## Anionic metabolites in a wild-type mouse splenic macrophage line after poly I:C transfection (HILIC, negative ion)

A wild-type, spleen-derived mouse macrophage line was transfected with the double-stranded RNA mimic poly I:C to trigger antiviral signalling, including activation of protein kinase R. Six hours later, cells were extracted and analysed by hydrophilic-interaction LC-MS in negative ion mode. This mode favours phosphorylated sugars, nucleotides, organic acids and acidic lipids. Annotations rest on accurate mass and retention time.

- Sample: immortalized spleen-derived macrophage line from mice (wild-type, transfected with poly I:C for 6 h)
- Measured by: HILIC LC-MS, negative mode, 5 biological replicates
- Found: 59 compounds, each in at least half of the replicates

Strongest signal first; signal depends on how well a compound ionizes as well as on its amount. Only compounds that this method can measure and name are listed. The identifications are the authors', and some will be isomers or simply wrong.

- UTP
- Malic acid
- PS 36:1
- FA 18:1
- PG 36:2
- UDP-N-acetylgalactosamine
- PS O-36:2
- 2,3,4-Trihydroxybutanoic acid
- Orotidine
- CoA
- Cer 18:1;O2/16:0
- 2-Hydroxyglutaric acid
- Phosphoenolpyruvic acid
- 2-Oxoglutaric acid
- Glycerophosphoglycerol
- FA 24:1
- Ceramide 1-phosphate 24:0
- LPE P-16:0
- O-Acetylserine
- Xanthosine monophosphate
- Itaconic acid
- LPE 18:1
- Arabinonic acid
- Gluconic acid
- PIP2 38:3
- Phosphoguanidinoacetate
- Lactic acid
- GDP-fucose
- Succinic acid
- Ala-Cys-His
- N-Acetylglucosamine 6-phosphate
- dCTP
- CE 18:3
- PIP2 38:4
- 4-Methyl-2-oxopentanoic acid
- GM1 18:1/16:0
- N4-(Acetyl-beta-glucosaminyl)asparagine
- Inositol 1,2-cyclic phosphate
- N-Acetylaspartic acid
- 3'-AMP
- 3-(Methylthio)propionic acid
- N-Acetylneuraminic acid
- Sedoheptulose 7-phosphate
- Hexose phosphate
- gamma-Glutamylisoleucine
- Glycerol 3-phosphate
- Ribulose 5-phosphate
- 4-Hydroxyphenyllactic acid
- Xanthosine
- Pyridoxine phosphate
- FAD
- CMP
- N-Carbamylglutamic acid
- GMP
- LPE 16:1
- 2',3'-Cyclic UMP
- 6-Phosphogluconic acid
- Xanthine
- Dihydroxyacetone phosphate

UTP, malate and the nucleotide sugar UDP-N-acetylgalactosamine are among the strongest signals. Itaconic acid is detected; this metabolite is characteristic of inflammatory macrophage activation. Pentose phosphate pathway intermediates are also present, including 6-phosphogluconate, ribulose 5-phosphate and sedoheptulose 7-phosphate.